## Rv0250c – Uncharacterized protein Rv0250c in Mycobacterium tuberculosis

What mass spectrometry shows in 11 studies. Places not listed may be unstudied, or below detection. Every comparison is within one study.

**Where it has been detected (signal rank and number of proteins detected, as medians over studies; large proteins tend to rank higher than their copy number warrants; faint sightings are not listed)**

cultured cells — #500 of 2100 (10 studies, middle half 280 to 600)

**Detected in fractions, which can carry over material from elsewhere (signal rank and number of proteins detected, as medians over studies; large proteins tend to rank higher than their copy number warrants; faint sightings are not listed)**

cultured cells, culture medium — #140 of 780 (1 study)

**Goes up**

acid stress pH 4.5 vs pH 6.5 [culture filtrate of Mycobacterium tuberculosis clinical isolate S169 cultures]: 1.6-fold (n=3)

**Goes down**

corramycin (0.125x MIC, 5 d) vs DMSO [Mycobacterium tuberculosis H37Ra cells grown in 7H9 medium with OADC]: 1.8-fold (n=4)